Title: LOC106582936 Inter-alpha-trypsin inhibitor heavy chain H3, Salmo salar [A0A1S3P3C3]

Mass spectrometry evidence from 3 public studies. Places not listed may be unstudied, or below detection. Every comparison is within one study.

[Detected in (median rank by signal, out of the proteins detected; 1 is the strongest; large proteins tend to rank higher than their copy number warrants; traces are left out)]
• blood plasma — rank 130 of 370 (1 study)
• blood serum — rank 170 of 440 (1 study)
• pituitary gland — rank 6000 of 9400 (1 study)